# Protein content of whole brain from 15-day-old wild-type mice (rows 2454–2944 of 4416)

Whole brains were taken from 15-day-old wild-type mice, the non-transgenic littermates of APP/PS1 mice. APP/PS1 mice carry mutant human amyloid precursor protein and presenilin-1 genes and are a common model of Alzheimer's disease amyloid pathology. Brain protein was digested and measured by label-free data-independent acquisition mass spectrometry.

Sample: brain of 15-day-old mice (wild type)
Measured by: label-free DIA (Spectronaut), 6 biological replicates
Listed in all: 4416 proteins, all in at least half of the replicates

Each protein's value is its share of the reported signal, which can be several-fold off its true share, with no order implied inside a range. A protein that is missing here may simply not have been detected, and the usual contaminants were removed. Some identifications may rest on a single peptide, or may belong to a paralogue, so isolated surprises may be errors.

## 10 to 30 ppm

| Symbol | Name |
| --- | --- |
| Abcf3 | ATP-binding cassette sub-family F member 3 |
| Abhd12 | Lysophosphatidylserine lipase ABHD12 |
| Ache | Acetylcholinesterase |
| Acp2 | Lysosomal acid phosphatase |
| Acsl4 | Long-chain-fatty-acid--CoA ligase 4 |
| Adap2 | Arf-GAP with dual PH domain-containing protein 2 |
| Adcyap1r1 | Pituitary adenylate cyclase-activating polypeptide type I receptor |
| Add2 | Beta-adducin |
| Adgrb2 | Adhesion G protein-coupled receptor B2 |
| Adgrl2 | Adhesion G protein-coupled receptor L2 |
| Adk | Adenosine kinase |
| Adnp | Activity-dependent neuroprotector homeobox protein |
| Afap1 | Actin filament-associated protein 1 |
| Agap1 | Arf-GAP with GTPase, ANK repeat and PH domain-containing protein 1 |
| Agfg2 | Arf-GAP domain and FG repeat-containing protein 2 |
| Ago2 | Protein argonaute-2 |
| Ahsa2 | Activator of 90 kDa heat shock protein ATPase homolog 2 |
| Aldh1l2 | Mitochondrial 10-formyltetrahydrofolate dehydrogenase |
| Aldh3a2 | Aldehyde dehydrogenase family 3 member A2 |
| Alyref | THO complex subunit 4 |
| Ampd3 | AMP deaminase 3 |
| Amt | Aminomethyltransferase, mitochondrial |
| Ankrd13d | Ankyrin repeat domain-containing protein 13D |
| Ankrd28 | Serine/threonine-protein phosphatase 6 regulatory ankyrin repeat subunit A |
| Ankrd63 | Ankyrin repeat domain-containing protein 63 |
| Ap3b1 | AP-3 complex subunit beta-1 |
| Apbb1 | Amyloid beta precursor protein binding family B member 1 |
| Aqp4 | Aquaporin-4 |
| Arap2 | Arf-GAP with Rho-GAP domain, ANK repeat and PH domain-containing protein 2 |
| Arl15 | ADP-ribosylation factor-like protein 15 |
| Armc10 | Armadillo repeat-containing protein 10 |
| Armcx3 | Armadillo repeat-containing X-linked protein 3 |
| Arsa | Arylsulfatase A |
| Aspscr1 | Tether containing UBX domain for GLUT4 |
| Astn2 | Astrotactin-2 |
| Atat1 | Alpha-tubulin N-acetyltransferase 1 |
| Atg5 | Autophagy protein 5 |
| Atl2 | Atlastin-2 |
| Atl3 | Atlastin-3 |
| Atp2c1 | Calcium-transporting ATPase type 2C member 1 |
| Atp6v0c | V-type proton ATPase 16 kDa proteolipid subunit c |
| Atrn | Attractin |
| Atrnl1 | Attractin-like protein 1 |
| Babam1 | BRISC and BRCA1-A complex member 1 |
| Babam2 | BRISC and BRCA1-A complex member 2 |
| Bag2 | BAG family molecular chaperone regulator 2 |
| Bbln | Bublin coiled-coil protein |
| Bcap31 | B-cell receptor-associated protein 31 |
| Bcas2 | Pre-mRNA-splicing factor SPF27 |
| Bcas3 | BCAS3 microtubule associated cell migration factor |
| Bcl2l13 | Bcl-2-like protein 13 |
| Bloc1s2 | Biogenesis of lysosome-related organelles complex 1 subunit 2 |
| Borcs5 | BLOC-1-related complex subunit 5 |
| Brcc3 | Lys-63-specific deubiquitinase BRCC36 |
| Bzw2 | eIF5-mimic protein 1 |
| C1qb | Complement C1q subcomponent subunit B |
| Ca4 | Carbonic anhydrase 4 |
| Cacna1a | Voltage-dependent P/Q-type calcium channel subunit alpha-1A |
| Cacna2d1 | Voltage-dependent calcium channel subunit alpha-2/delta-1 |
| Cacng2 | Voltage-dependent calcium channel gamma-2 subunit |
| Camsap1 | Calmodulin-regulated spectrin-associated protein 1 |
| Carhsp1 | Calcium-regulated heat stable protein 1 |
| Cbr4 | 3-oxoacyl-[acyl-carrier-protein] reductase |
| Ccdc177 | Coiled-coil domain-containing protein 177 |
| Ccn3 | CCN family member 3 |
| Cd2bp2 | CD2 antigen cytoplasmic tail-binding protein 2 |
| Cd9 | CD9 antigen |
| Cdc16 | Cell division cycle protein 16 homolog |
| Cdh10 | Cadherin-10 |
| Cdh6 | Cadherin-6 |
| Cdh7 | Cadherin-7 |
| Celf4 | CUGBP Elav-like family member 4 |
| Cfap36 | Cilia- and flagella-associated protein 36 |
| Cfdp1 | Craniofacial development protein 1 |
| Cherp | Calcium homeostasis endoplasmic reticulum protein |
| Chga | Chromogranin-A |
| Chid1 | Chitinase domain-containing protein 1 |
| Chkb | Choline/ethanolamine kinase |
| Chm | Rab proteins geranylgeranyltransferase component A 1 |
| Chmp2a | Charged multivesicular body protein 2a |
| Chtop | Chromatin target of PRMT1 protein |
| Cir1 | Corepressor interacting with RBPJ 1 |
| Ckap4 | Cytoskeleton-associated protein 4 |
| Clip2 | CAP-Gly domain-containing linker protein 2 |
| Clip3 | CAP-Gly domain-containing linker protein 3 |
| Clpp | ATP-dependent Clp protease proteolytic subunit, mitochondrial |
| Cltb | Clathrin light chain B |
| Cmtm4 | CKLF-like MARVEL transmembrane domain-containing protein 4 |
| Cnot9 | CCR4-NOT transcription complex subunit 9 |
| Cnpy3 | Protein canopy homolog 3 |
| Cntfr | Ciliary neurotrophic factor receptor subunit alpha |
| Cntnap4 | Contactin-associated protein-like 4 |
| Col1a2 | Collagen alpha-2(I) chain |
| Comtd1 | Catechol O-methyltransferase domain-containing protein 1 |
| Cox17 | Cytochrome c oxidase copper chaperone |
| Cox7a2l | Cytochrome c oxidase subunit 7A2-like, mitochondrial |
| Cpne2 | Copine-2 |
| Cpne8 | Copine-8 |
| Cracd | Capping protein-inhibiting regulator of actin dynamics |
| Crat | Carnitine O-acetyltransferase |
| Crk | Adapter molecule crk |
| Crot | Peroxisomal carnitine O-octanoyltransferase |
| Crtc1 | CREB-regulated transcription coactivator 1 |
| Cryzl1 | Quinone oxidoreductase-like protein 1 |
| Cspg5 | Chondroitin sulfate proteoglycan 5 |
| Cth | Cystathionine gamma-lyase |
| Ctnnbl1 | Beta-catenin-like protein 1 |
| Cul4a | Cullin-4A |
| Cwc15 | Spliceosome-associated protein CWC15 homolog |
| Cyp51a1 | Lanosterol 14-alpha demethylase |
| Cyth1 | Cytohesin-1 |
| Cyth3 | Cytohesin-3 |
| Daam1 | Disheveled-associated activator of morphogenesis 1 |
| Dad1 | Dolichyl-diphosphooligosaccharide--protein glycosyltransferase subunit DAD1 |
| Dcaf8 | DDB1- and CUL4-associated factor 8 |
| Ddx3y | ATP-dependent RNA helicase DDX3Y |
| Dgke | Diacylglycerol kinase epsilon |
| Dhcr7 | 7-dehydrocholesterol reductase |
| Dkk3 | Dickkopf-related protein 3 |
| Dmtn | Dematin |
| Dnajb5 | DnaJ homolog subfamily B member 5 |
| Dnal1 | Dynein axonemal light chain 1 |
| Dnm1l | Dynamin-1-like protein |
| Dnmt3a | DNA (cytosine-5)-methyltransferase 3A |
| Dpm1 | Dolichol-phosphate mannosyltransferase subunit 1 |
| Dpp8 | Dipeptidyl peptidase 8 |
| Dr1 | Protein Dr1 |
| Drap1 | Dr1-associated corepressor |
| Dtd1 | D-aminoacyl-tRNA deacylase 1 |
| Dtx3 | Probable E3 ubiquitin-protein ligase DTX3 |
| Dync1i1 | Cytoplasmic dynein 1 intermediate chain 1 |
| Dynlt3 | Dynein light chain Tctex-type 3 |
| Ebp | 3-beta-hydroxysteroid-Delta(8),Delta(7)-isomerase |
| Eif1ax | Eukaryotic translation initiation factor 1A, X-chromosomal |
| Eif2b1 | Translation initiation factor eIF2B subunit alpha |
| Elmod1 | ELMO domain-containing protein 1 |
| Elp4 | Elongator complex protein 4 |
| Emc1 | ER membrane protein complex subunit 1 |
| Entpd2 | Ectonucleoside triphosphate diphosphohydrolase 2 |
| Eny2 | Transcription and mRNA export factor ENY2 |
| Ephb3 | Ephrin type-B receptor 3 |
| Eps15 | Epidermal growth factor receptor substrate 15 |
| Eri3 | ERI1 exoribonuclease 3 |
| Ermn | Ermin |
| Exoc6 | Exocyst complex component 6 |
| Fam114a2 | Protein FAM114A2 |
| Fam120c | Constitutive coactivator of PPAR-gamma-like protein 2 |
| Fam168a | Protein FAM168A |
| Fam177a1 | Protein FAM177A1 |
| Fam3c | Protein FAM3C |
| Fan1 | Fanconi-associated nuclease 1 |
| Fbxo42 | F-box only protein 42 |
| Fgb | Fibrinogen beta chain |
| Fras1 | Extracellular matrix organizing protein FRAS1 |
| Fry | Protein furry homolog |
| Fsd1 | Fibronectin type III and SPRY domain-containing protein 1 |
| Fyn | Tyrosine-protein kinase Fyn |
| Gabarapl1 | Gamma-aminobutyric acid receptor-associated protein-like 1 |
| Gabbr1 | Gamma-aminobutyric acid type B receptor subunit 1 |
| Gabra2 | Gamma-aminobutyric acid receptor subunit alpha-2 |
| Gabrb1 | Gamma-aminobutyric acid receptor subunit beta-1 |
| Garnl3 | GTPase-activating Rap/Ran-GAP domain-like protein 3 |
| Gatc | Glutamyl-tRNA(Gln) amidotransferase subunit C, mitochondrial |
| Gatm | Glycine amidinotransferase, mitochondrial |
| Gcsh | Glycine cleavage system H protein, mitochondrial |
| Gk | Glycerol kinase |
| Glmn | Glomulin |
| Glyr1 | Cytokine-like nuclear factor N-PAC |
| Gnal | Guanine nucleotide-binding protein G(olf) subunit alpha |
| Gng10 | Guanine nucleotide-binding protein G(I)/G(S)/G(O) subunit gamma-10 |
| Gns | N-acetylglucosamine-6-sulfatase |
| Golph3 | Golgi phosphoprotein 3 |
| Gpc4 | Glypican-4 |
| Gprc5b | G-protein coupled receptor family C group 5 member B |
| Gpsm1 | G-protein-signaling modulator 1 |
| Gpt | Alanine aminotransferase 1 |
| Gpx7 | Glutathione peroxidase 7 |
| Grb14 | Growth factor receptor-bound protein 14 |
| Gspt2 | Eukaryotic peptide chain release factor GTP-binding subunit ERF3B |
| Gtpbp1 | GTP-binding protein 1 |
| Gucy1a1 | Guanylate cyclase soluble subunit alpha-1 |
| Guk1 | Guanylate kinase |
| H1-0 | Histone H1.0 |
| H1-3 | Histone H1.3 |
| Hdhd5 | Haloacid dehalogenase-like hydrolase domain-containing 5 |
| Hecw1 | E3 ubiquitin-protein ligase HECW1 |
| Herc4 | Probable E3 ubiquitin-protein ligase HERC4 |
| Hint3 | Adenosine 5'-monophosphoramidase HINT3 |
| Hmcn1 | Hemicentin-1 |
| Hnrnpc | Heterogeneous nuclear ribonucleoproteins C1/C2 |
| Hnrnpk | Heterogeneous nuclear ribonucleoprotein K |
| Hp1bp3 | Heterochromatin protein 1-binding protein 3 |
| Hsd17b8 | (3R)-3-hydroxyacyl-CoA dehydrogenase |
| Hsdl1 | Inactive hydroxysteroid dehydrogenase-like protein 1 |
| Hspa1b/Hspa1a | Heat shock 70 kDa protein 1B |
| Htatsf1 | 17S U2 SnRNP complex component HTATSF1 |
| Huwe1 | E3 ubiquitin-protein ligase HUWE1 |
| Igkc | Immunoglobulin kappa constant |
| Ik | Protein Red |
| Ilf3 | Interleukin enhancer-binding factor 3 |
| Inf2 | Inverted formin-2 |
| Inpp5j | Phosphatidylinositol 4,5-bisphosphate 5-phosphatase A |
| Islr2 | Immunoglobulin superfamily containing leucine-rich repeat protein 2 |
| Isoc1 | Isochorismatase domain-containing protein 1 |
| Itch | E3 ubiquitin-protein ligase Itchy |
| Itsn1 | Intersectin-1 |
| Jcad | Junctional cadherin 5-associated protein |
| Katnal1 | Katanin p60 ATPase-containing subunit A-like 1 |
| Kcna4 | Potassium voltage-gated channel subfamily A member 4 |
| Kif15 | Kinesin-like protein KIF15 |
| Kifap3 | Kinesin-associated protein 3 |
| Kpna1 | Importin subunit alpha-5 |
| Ksr1 | Kinase suppressor of Ras 1 |
| Lama4 | Laminin subunit alpha-4 |
| Lgi2 | Leucine-rich repeat LGI family member 2 |
| Lmbrd1 | Lysosomal cobalamin transport escort protein LMBD1 |
| Lmbrd2 | G-protein coupled receptor-associated protein LMBRD2 |
| Lrsam1 | E3 ubiquitin-protein ligase LRSAM1 |
| Lsm14b | Protein LSM14 homolog B |
| Lsm2 | U6 snRNA-associated Sm-like protein LSm2 |
| Luc7l3 | Luc7-like protein 3 |
| Lyplal1 | Lysophospholipase-like protein 1 |
| Lyrm4 | LYR motif-containing protein 4 |
| Lysmd2 | LysM and putative peptidoglycan-binding domain-containing protein 2 |
| Madd | MAP kinase-activating death domain protein |
| Map3k5 | Mitogen-activated protein kinase kinase kinase 5 |
| Mapk1ip1l | MAPK-interacting and spindle-stabilizing protein-like |
| Mapk8 | Mitogen-activated protein kinase 8 |
| Mapk8ip3 | C-Jun-amino-terminal kinase-interacting protein 3 |
| Matk | Megakaryocyte-associated tyrosine-protein kinase |
| Mcts1 | Malignant T-cell-amplified sequence 1 |
| Me2 | NAD-dependent malic enzyme, mitochondrial |
| Memo1 | Protein MEMO1 |
| Mfn2 | Mitofusin-2 |
| Micu1 | Calcium uptake protein 1, mitochondrial |
| Mios | GATOR2 complex protein MIOS |
| Mix23 | Protein MIX23 |
| Mlip | Muscular LMNA-interacting protein |
| Mocs2 | Molybdopterin synthase sulfur carrier subunit |
| Mpdu1 | Mannose-P-dolichol utilization defect 1 protein |
| Mpp3 | MAGUK p55 subfamily member 3 |
| Mri1 | Methylthioribose-1-phosphate isomerase |
| Mrpl13 | Large ribosomal subunit protein uL13m |
| Mrpl21 | Large ribosomal subunit protein bL21m |
| Mrpl22 | Large ribosomal subunit protein uL22m |
| Mrpl23 | Large ribosomal subunit protein uL23m |
| Mrpl38 | Large ribosomal subunit protein mL38 |
| Mrpl39 | Large ribosomal subunit protein mL39 |
| Mrpl4 | Large ribosomal subunit protein uL4m |
| Mrpl50 | Large ribosomal subunit protein mL50 |
| Mrpl58 | Large ribosomal subunit protein mL62 |
| Mrps22 | Small ribosomal subunit protein mS22 |
| Mrps5 | Small ribosomal subunit protein uS5m |
| Msi2 | RNA-binding protein Musashi homolog 2 |
| Mt2 | Metallothionein-2 |
| Mta1 | Metastasis-associated protein MTA1 |
| Mta2 | Metastasis-associated protein MTA2 |
| Mtnd1 | NADH-ubiquinone oxidoreductase chain 1 |
| Mtnd4 | NADH-ubiquinone oxidoreductase chain 4 |
| Mvb12b | Multivesicular body subunit 12B |
| Naa10 | N-alpha-acetyltransferase 10 |
| Naa35 | N-alpha-acetyltransferase 35, NatC auxiliary subunit |
| Nadk2 | NAD kinase 2, mitochondrial |
| Naga | Alpha-N-acetylgalactosaminidase |
| Ncs1 | Neuronal calcium sensor 1 |
| Ndrg2 | Protein NDRG2 |
| Ndufa3 | NADH dehydrogenase [ubiquinone] 1 alpha subcomplex subunit 3 |
| Ngly1 | Peptide-N(4)-(N-acetyl-beta-glucosaminyl)asparagine amidase |
| Nlgn1 | Neuroligin-1 |
| Nlgn4l | Neuroligin 4-like |
| Nme3 | Nucleoside diphosphate kinase 3 |
| Nol3 | Nucleolar protein 3 |
| Nop56 | Nucleolar protein 56 |
| Nop58 | Nucleolar protein 58 |
| Nova1 | RNA-binding protein Nova-1 |
| Npy | Pro-neuropeptide Y |
| Nrbp1 | Nuclear receptor-binding protein |
| Nsdhl | Sterol-4-alpha-carboxylate 3-dehydrogenase, decarboxylating |
| Nsmf | NMDA receptor synaptonuclear signaling and neuronal migration factor |
| Nsun2 | RNA cytosine C(5)-methyltransferase NSUN2 |
| Ntmt1 | N-terminal Xaa-Pro-Lys N-methyltransferase 1 |
| Nucb2 | Nucleobindin-2 |
| Nudcd1 | NudC domain-containing protein 1 |
| Nudt16 | U8 snoRNA-decapping enzyme |
| Nudt9 | ADP-ribose pyrophosphatase, mitochondrial |
| Nup155 | Nuclear pore complex protein Nup155 |
| Nup54 | Nuclear pore complex protein Nup54 |
| Nup62 | Nuclear pore glycoprotein p62 |
| Nup93 | Nuclear pore complex protein Nup93 |
| Nyap2 | Neuronal tyrosine-phosphorylated phosphoinositide-3-kinase adapter 2 |
| Ocrl | Inositol polyphosphate 5-phosphatase OCRL |
| Olfm2 | Noelin-2 |
| Opa3 | Optic atrophy 3 protein homolog |
| Osbpl6 | Oxysterol-binding protein-related protein 6 |
| Osbpl8 | Oxysterol-binding protein-related protein 8 |
| Osbpl9 | Oxysterol-binding protein-related protein 9 |
| Osgep | tRNA N6-adenosine threonylcarbamoyltransferase |
| Otud6b | Deubiquitinase OTUD6B |
| Pbk | Lymphokine-activated killer T-cell-originated protein kinase |
| Pcyox1l | Prenylcysteine oxidase 1-like |
| Pde12 | 2',5'-phosphodiesterase 12 |
| Pdk3 | [Pyruvate dehydrogenase (acetyl-transferring)] kinase isozyme 3, mitochondrial |
| Pdlim5 | PDZ and LIM domain protein 5 |
| Pdp1 | [Pyruvate dehydrogenase [acetyl-transferring]]-phosphatase 1, mitochondrial |
| Pelp1 | Proline-, glutamic acid- and leucine-rich protein 1 |
| Pgbd5 | PiggyBac transposable element-derived protein 5 |
| Pgrmc2 | Membrane-associated progesterone receptor component 2 |
| Phaf1 | Phagosome assembly factor 1 |
| Pi4k2a | Phosphatidylinositol 4-kinase type 2-alpha |
| Picalm | Phosphatidylinositol-binding clathrin assembly protein |
| Pik3c3 | Phosphatidylinositol 3-kinase catalytic subunit type 3 |
| Pik3r4 | Phosphoinositide 3-kinase regulatory subunit 4 |
| Pitpnm3 | Membrane-associated phosphatidylinositol transfer protein 3 |
| Plbd2 | Putative phospholipase B-like 2 |
| Plcd1 | 1-phosphatidylinositol 4,5-bisphosphate phosphodiesterase delta-1 |
| Plekha1 | Pleckstrin homology domain-containing family A member 1 |
| Plekha6 | Pleckstrin homology domain-containing family A member 6 |
| Plgrkt | Plasminogen receptor (KT) |
| Pmm2 | Phosphomannomutase 2 |
| Poldip2 | Polymerase delta-interacting protein 2 |
| Polr2e | DNA-directed RNA polymerases I, II, and III subunit RPABC1 |
| Ppif | Peptidyl-prolyl cis-trans isomerase F, mitochondrial |
| Prkaa2 | 5'-AMP-activated protein kinase catalytic subunit alpha-2 |
| Prpf4 | U4/U6 small nuclear ribonucleoprotein Prp4 |
| Prps2 | Ribose-phosphate pyrophosphokinase 2 |
| Psmg1 | Proteasome assembly chaperone 1 |
| Ptp4a2 | Protein tyrosine phosphatase type IVA 2 |
| Ptpn9 | Tyrosine-protein phosphatase non-receptor type 9 |
| Ptprg | Receptor-type tyrosine-protein phosphatase gamma |
| Pum1 | Pumilio homolog 1 |
| Purg | Purine-rich element-binding protein gamma |
| Pym1 | Partner of Y14 and mago |
| Q3UE31 | Uncharacterized protein KIAA0930 homolog |
| Rab23 | Ras-related protein Rab-23 |
| Rab31 | Ras-related protein Rab-31 |
| Rab39b | Ras-related protein Rab-39B |
| Rab9b | Ras-related protein Rab-9B |
| Rabggtb | Geranylgeranyl transferase type-2 subunit beta |
| Rad23a | UV excision repair protein RAD23 homolog A |
| Rad50 | DNA repair protein RAD50 |
| Ranbp10 | Ran-binding protein 10 |
| Rap1gap | Rap1 GTPase-activating protein 1 |
| Rasa3 | Ras GTPase-activating protein 3 |
| Rasgrf1 | Ras-specific guanine nucleotide-releasing factor 1 |
| Rbbp7 | Histone-binding protein RBBP7 |
| Rbm10 | RNA-binding protein 10 |
| Rbm17 | Splicing factor 45 |
| Reep2 | Receptor expression-enhancing protein 2 |
| Reps2 | RalBP1-associated Eps domain-containing protein 2 |
| Rer1 | Protein RER1 |
| Rftn2 | Raftlin-2 |
| Rgma | Repulsive guidance molecule A |
| Rgs10 | Regulator of G-protein signaling 10 |
| Rgs14 | Regulator of G-protein signaling 14 |
| Rgs17 | Regulator of G-protein signaling 17 |
| Rgs7bp | Regulator of G-protein signaling 7-binding protein |
| Rhog | Rho-related GTP-binding protein RhoG |
| Rilpl1 | RILP-like protein 1 |
| Rimoc1 | RAB7A-interacting MON1-CCZ1 complex subunit 1 |
| Rims4 | Regulating synaptic membrane exocytosis protein 4 |
| Rin1 | Ras and Rab interactor 1 |
| Rmdn1 | Regulator of microtubule dynamics protein 1 |
| Rmnd5a | E3 ubiquitin-protein ligase RMND5A |
| Rnf7 | RING-box protein 2 |
| Rpl22l1 | Ribosomal protein eL22-like 1 |
| Rpl37 | Large ribosomal subunit protein eL37 |
| Rps27a | Ubiquitin-ribosomal protein eS31 fusion protein |
| Rsu1 | Ras suppressor protein 1 |
| Rufy2 | RUN and FYVE domain-containing protein 2 |
| Rwdd1 | RWD domain-containing protein 1 |
| S100a16 | Protein S100-A16 |
| Sar1a | Small COPII coat GTPase SAR1A |
| Scfd1 | Sec1 family domain-containing protein 1 |
| Scg5 | Neuroendocrine protein 7B2 |
| Scoc | Short coiled-coil protein |
| Scrg1 | Scrapie-responsive protein 1 |
| Scrn3 | Secernin-3 |
| Scyl1 | N-terminal kinase-like protein |
| Sec61g | Protein transport protein Sec61 subunit gamma |
| Sephs1 | Selenide, water dikinase 1 |
| Setd3 | Actin-histidine N-methyltransferase |
| Sf3b3 | Splicing factor 3B subunit 3 |
| Sh3glb1 | Endophilin-B1 |
| Shfl | Shiftless antiviral inhibitor of ribosomal frameshifting protein homolog |
| Shoc2 | Leucine-rich repeat protein SHOC-2 |
| Sik3 | Serine/threonine-protein kinase SIK3 |
| Sirt5 | NAD-dependent protein deacylase sirtuin-5, mitochondrial |
| Skic8 | Superkiller complex protein 8 |
| Slc16a1 | Monocarboxylate transporter 1 |
| Slc25a23 | Mitochondrial adenyl nucleotide antiporter SLC25A23 |
| Slc38a3 | Sodium-coupled neutral amino acid transporter 3 |
| Slc44a1 | Choline transporter-like protein 1 |
| Slc6a7 | Sodium-dependent proline transporter |
| Smarce1 | SWI/SNF-related matrix-associated actin-dependent regulator of chromatin subfamily E member 1 |
| Smchd1 | Structural maintenance of chromosomes flexible hinge domain-containing protein 1 |
| Smurf1 | E3 ubiquitin-protein ligase SMURF1 |
| Smyd5 | Protein-lysine N-trimethyltransferase SMYD5 |
| Snap47 | Synaptosomal-associated protein 47 |
| Snapin | SNARE-associated protein Snapin |
| Snf8 | Vacuolar-sorting protein SNF8 |
| Snx7 | Sorting nexin-7 |
| Sorbs1 | Sorbin and SH3 domain-containing protein 1 |
| Sorl1 | Sortilin-related receptor |
| Spcs2 | Signal peptidase complex subunit 2 |
| Spryd7 | SPRY domain-containing protein 7 |
| Sra1 | Steroid receptor RNA activator 1 |
| Srp14 | Signal recognition particle 14 kDa protein |
| Srpk1 | SRSF protein kinase 1 |
| Ssr4 | Translocon-associated protein subunit delta |
| Ssu72 | RNA polymerase II subunit A C-terminal domain phosphatase SSU72 |
| Stambp | STAM-binding protein |
| Stau1 | Double-stranded RNA-binding protein Staufen homolog 1 |
| Stim1 | Stromal interaction molecule 1 |
| Stk24 | Serine/threonine-protein kinase 24 |
| Sumo2 | Small ubiquitin-related modifier 2 |
| Suox | Sulfite oxidase, mitochondrial |
| Supt16h | FACT complex subunit SPT16 |
| Syap1 | Synapse-associated protein 1 |
| Syt11 | Synaptotagmin-11 |
| Syt12 | Synaptotagmin-12 |
| Syt2 | Synaptotagmin-2 |
| Syt5 | Synaptotagmin-5 |
| Tab1 | TGF-beta-activated kinase 1 and MAP3K7-binding protein 1 |
| Taco1 | Translational activator of cytochrome c oxidase 1 |
| Tagln | Transgelin |
| Tbc1d10a | TBC1 domain family member 10A |
| Tbc1d15 | TBC1 domain family member 15 |
| Tbc1d9b | TBC1 domain family member 9B |
| Tbcel | Tubulin-specific chaperone cofactor E-like protein |
| Tbck | TBC domain-containing protein kinase-like protein |
| Tcea1 | Transcription elongation factor A protein 1 |
| Tcof1 | Treacle protein |
| Tia1 | Cytotoxic granule associated RNA binding protein TIA1 |
| Tigar | Fructose-2,6-bisphosphatase TIGAR |
| Tkfc | Triokinase/FMN cyclase |
| Tmed8 | Protein TMED8 |
| Tmem30a | Cell cycle control protein 50A |
| Tmem35a | Novel acetylcholine receptor chaperone |
| Tmem50b | Transmembrane protein 50B |
| Tmem9b | Transmembrane protein 9B |
| Tnc | Tenascin |
| Tnik | Traf2 and NCK-interacting protein kinase |
| Tomm34 | Mitochondrial import receptor subunit TOM34 |
| Tpd52 | Tumor protein D52 |
| Trappc11 | Trafficking protein particle complex subunit 11 |
| Trappc12 | Trafficking protein particle complex subunit 12 |
| Triap1 | TP53-regulated inhibitor of apoptosis 1 |
| Trnt1 | CCA tRNA nucleotidyltransferase 1, mitochondrial |
| Trpv2 | Transient receptor potential cation channel subfamily V member 2 |
| Tsc1 | Hamartin |
| Tsfm | Elongation factor Ts, mitochondrial |
| Tspan2 | Tetraspanin-2 |
| Tspan3 | Tetraspanin-3 |
| Tspyl4 | Testis-specific Y-encoded-like protein 4 |
| Ttc14 | Tetratricopeptide repeat protein 14 |
| Ttl | Tubulin--tyrosine ligase |
| Tuba8 | Tubulin alpha-8 chain |
| Txndc9 | Thioredoxin domain-containing protein 9 |
| Ubap2 | Ubiquitin-associated protein 2 |
| Ubap2l | Ubiquitin-associated protein 2-like |
| Ube2d1 | Ubiquitin-conjugating enzyme E2 D1 |
| Ube2e1/Ube2e3/Ube2e2 | Ubiquitin-conjugating enzyme E2 E1 |
| Ube2h | Ubiquitin-conjugating enzyme E2 H |
| Ube2r2 | Ubiquitin-conjugating enzyme E2 R2 |
| Umps | Uridine 5'-monophosphate synthase |
| Usp11 | Ubiquitin carboxyl-terminal hydrolase 11 |
| Usp4 | Ubiquitin carboxyl-terminal hydrolase 4 |
| Usp46 | Ubiquitin carboxyl-terminal hydrolase 46 |
| Vac14 | Protein VAC14 homolog |
| Vamp1 | Vesicle-associated membrane protein 1 |
| Vamp7 | Vesicle-associated membrane protein 7 |
| Vps16 | Vacuolar protein sorting-associated protein 16 homolog |
| Vps25 | Vacuolar protein-sorting-associated protein 25 |
| Vps4b | Vacuolar protein sorting-associated protein 4B |
| Vti1a | Vesicle transport through interaction with t-SNAREs homolog 1A |
| Vwa8 | von Willebrand factor A domain-containing protein 8 |
| Washc1 | WASH complex subunit 1 |
| Wdfy3 | WD repeat and FYVE domain-containing protein 3 |
| Wdr44 | WD repeat-containing protein 44 |
| Wdr5 | WD repeat-containing protein 5 |
| Wdr91 | WD repeat-containing protein 91 |
| Wfs1 | Wolframin |
| Wipf2 | WAS/WASL-interacting protein family member 2 |
| Xpot | Exportin-T |
| Xrn2 | 5'-3' exoribonuclease 2 |
| Yes1 | Tyrosine-protein kinase Yes |
| Ythdf2 | YTH domain-containing family protein 2 |
| Ythdf3 | YTH domain-containing family protein 3 |
| Znf428 | Zinc finger protein 428 |
| Zpr1 | Zinc finger protein ZPR1 |
| Zranb2 | Zinc finger Ran-binding domain-containing protein 2 |